**Sus scrofa GCC1 – GRIP and coiled-coil domain containing 1 [A0A287APX2]**

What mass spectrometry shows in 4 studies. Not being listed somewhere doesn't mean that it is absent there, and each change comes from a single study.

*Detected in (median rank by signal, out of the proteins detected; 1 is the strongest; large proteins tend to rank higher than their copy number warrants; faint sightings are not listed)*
  pancreas; rank 1100 of 6900 (1 study)
  endometrium; rank 2600 of 5100 (1 study)
  pancreatic ductal organoids; rank 4000 of 8300 (1 study)
  anterior pituitary cells; rank 3500 of 6400 (1 study)